== Mus musculus Zdbf2 (DBF4-type zinc finger-containing protein 2 homolog) ==

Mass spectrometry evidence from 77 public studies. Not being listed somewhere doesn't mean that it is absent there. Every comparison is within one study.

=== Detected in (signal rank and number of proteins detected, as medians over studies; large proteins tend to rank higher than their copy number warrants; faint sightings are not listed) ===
- cortical GFP-negative cells — no. 130 of 3900 (2 studies, 130 to 140)
- femur — no. 280 of 6200 (1 study)
- hippocampal neurons — no. 340 of 8000 (1 study)
- pelvis — no. 310 of 6100 (1 study)
- forearm bone — no. 340 of 6400 (1 study)
- ovary — no. 570 of 5900 (1 study)
- fetal liver HSPCs — no. 470 of 3800 (1 study)
- thymus — no. 790 of 8000 (1 study)
- stomach — no. 970 of 7700 (2 studies, 650 to 1300)
- cardiac outflow tract — no. 900 of 6200 (1 study)
- retinal progenitor cells — no. 1200 of 4700 (1 study)
- large intestine — no. 1600 of 7300 (1 study)
- kidney glomerulus — no. 1800 of 8800 (1 study)
- gonadal adipose tissue — no. 1800 of 6400 (1 study)
- neural stem cells — no. 1800 of 6200 (2 studies, 1600 to 2000)
- trachea — no. 850 of 1300 (1 study)
- subcutaneous white adipose tissue — no. 1900 of 6100 (1 study)
- embryonic stem cells — no. 2100 of 5200 (19 studies, middle half 1600 to 2800)
- NIH-3T3 cells — no. 2400 of 6800 (1 study)
- colon — no. 1800 of 3500 (2 studies, 1600 to 2000)
- primary myoblasts — no. 2000 of 4100 (1 study)
- pancreatic islets — no. 3000 of 8500 (2 studies, 470 to 5600)
- spinal cord — no. 2200 of 3300 (1 study)
- brain — no. 3600 of 8600 (4 studies, 1600 to 6200)
- Neuro-2a cells — no. 2900 of 5200 (2 studies, 2100 to 3700)
- cortical neurons — no. 3500 of 7300 (2 studies, 2800 to 4100)
- hypothalamus — no. 3200 of 6000 (3 studies, 2300 to 3900)
- CGR8 cells — no. 3200 of 6000 (1 study)
- pluripotent stem cells — no. 3500 of 7000 (1 study)
- Th2 cells — no. 3600 of 7100 (1 study)
- neuroblastoma tumor — no. 3900 of 8200 (2 studies, 3700 to 4100)
- testis — no. 4500 of 9600 (2 studies, 2400 to 6600)
- gastruloids — no. 3300 of 5000 (1 study)
- striatum — no. 4800 of 8300 (2 studies, 4700 to 5000)
- hippocampus — no. 5700 of 8400 (1 study)

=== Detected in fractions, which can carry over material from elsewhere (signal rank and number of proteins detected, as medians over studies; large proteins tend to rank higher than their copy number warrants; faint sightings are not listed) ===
- primary hepatocytes, culture medium — no. 170 of 2900 (1 study)
- embryonic stem cells, mitotic chromosomes — no. 340 of 3100 (1 study)
- embryonic stem cells, acid-extracted histones — no. 230 of 1200 (1 study)
- embryonic stem cells, nuclear extract — no. 570 of 3800 (1 study)
- epiblast stem cells, chromatin — no. 600 of 4000 (1 study)
- embryonic stem cells, chromatin — no. 720 of 3500 (5 studies, 530 to 1200)
- pluripotent stem cells, chromatin — no. 950 of 5600 (1 study)
- embryonic stem cells, nucleus — no. 960 of 4900 (2 studies, 380 to 1500)
- gonadal white adipocytes, culture medium — no. 1700 of 6900 (1 study)

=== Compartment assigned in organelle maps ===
- plasma membrane — liver

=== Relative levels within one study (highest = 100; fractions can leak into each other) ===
- lung 100, stomach 36, large intestine 13, subcutaneous white adipose tissue 12, down to brain 2
- fractions of neural stem cells: nucleus 100, whole 42, cytosol 22

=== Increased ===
- DSS colitis day 38 vs healthy — decellularized extracellular matrix of colon from mice — 4.2× (n=5)
- DSS colitis day 80 vs healthy — decellularized extracellular matrix of colon from mice — 3.1× (n=5)
- serum/LIF steady state vs 2iL ground state — mouse E14Tg2a embryonic stem cells — 2× (n=3)
- 2iL to serum/LIF for 1 day vs 2iL — mouse E14Tg2a embryonic stem cells — 2× (n=3)
- CHIR99021 only (PD0325901 withdrawn) for 1 day vs 2iL — mouse E14Tg2a embryonic stem cells — 1.8× (n=3)
- 72 h vs 0 h — mouse embryonic stem cell-derived gastruloids — 2.4× (n=3)
- 96 h vs 0 h — mouse embryonic stem cell-derived gastruloids — 3.4× (n=3)
- 120 h vs 0 h — mouse embryonic stem cell-derived gastruloids — 2.2× (n=3)
- zygotene vs leptotene spermatocytes — sorted male germ cells from mouse testis — 1.8× (n=3)
- early diplotene vs late pachytene spermatocytes — sorted male germ cells from mouse testis — 8.5× (n=3)

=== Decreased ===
- activated vs naive — primary B cells from mouse lymph nodes — 2.5× (n=3)
- LPS and IL-4 (24 h) vs naive — CD19+ B cells sorted from lymph nodes of adult C57BL/6 mice — 2.2× (n=3)
- anti-CD40 + IL-4 (40 h) vs naive — B cells purified from lymph nodes of adult C57BL/6 mice — 4.6× (n=3)
- anti-IgM + anti-CD40 (40 h) vs naive — B cells purified from lymph nodes of adult C57BL/6 mice — 2.4× (n=3)
- anti-IgM + anti-CD40 + IL-4 (40 h) vs naive — B cells purified from lymph nodes of adult C57BL/6 mice — 4.1× (n=3)
- anti-IgM + IL-4 (40 h) vs naive — B cells purified from lymph nodes of adult C57BL/6 mice — 4.5× (n=3)
- 4 weeks vs 1 week of age — brain of C57BL/6J mice — 1.6× (n=9)
- 2i + LIF medium vs serum + LIF medium — 46C mouse embryonic stem cells — 1.6× (n=2)
- medium from Atg7 knockout adipocytes vs medium from wild type adipocytes, both on high-fat diet — medium conditioned for 24 h by gonadal white adipose tissue adipocytes from high-fat-diet-fed mice — 2.8× (n=4)
- 4 weeks vs 1 week of age — kidney of C57BL/6J mice — 2.3× (n=10)

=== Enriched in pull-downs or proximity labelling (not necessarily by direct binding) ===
- wild-type bait pull-down vs control pull-down — affinity pull-downs from cultured mouse cells — quantified only in wild-type bait (n=3)
- Mta2-GFP pull-down vs untagged control pull-down — anti-GFP pull-downs from nuclear extracts of mouse E14 embryonic stem cells — quantified only in Mta2 bait (n=3, technical repeats)
- flow-sorted mitotic chromosomes vs mitotic lysate pellet — mitotic lysate pellet of metaphase-arrested mouse E14Tg2a embryonic stem cells — 4.1× (n=3)
- H3K9me3-targeted ProtA-Turbo vs IgG-targeted control, in Suv39h wild-type cells — streptavidin pull-downs after antibody-targeted ProtA-Turbo biotinylation in mouse embryonic stem cells — 2× (n=2)
- H3K9me3-targeted ProtA-Turbo vs IgG-targeted control, in Suv39h1/2 double knockout cells — streptavidin pull-downs after antibody-targeted ProtA-Turbo biotinylation in mouse embryonic stem cells — 2.1× (n=3)
- MBD3-3xFLAG pull-down vs untagged control pull-down — anti-FLAG pull-downs from nuclear extract of mouse epiblast stem cells — 2× (n=3)

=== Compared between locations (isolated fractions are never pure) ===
- BFP-positive vs reporter-negative cells — FACS-sorted cells from mouse embryonic stem cell-derived gastruloids — 1.7× lower (n=3)
- GFP-positive vs reporter-negative cells — FACS-sorted cells from mouse embryonic stem cell-derived gastruloids — 1.5× lower (n=3)
- RFP-positive vs reporter-negative cells — FACS-sorted cells from mouse embryonic stem cell-derived gastruloids — 1.6× lower (n=3)
- nucleus vs whole cell input — mouse neural stem cells — 2.3× higher (n=4)
- nucleus vs cytosol — mouse neural stem cells — 3.8× higher (n=4)

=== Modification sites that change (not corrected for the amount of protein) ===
- S269 phosphorylation (Q5SS00): etoposide (0.5 µM, 4 h) vs untreated — mouse embryonic stem cells grown in SILAC medium — 1.9× lower (n=2)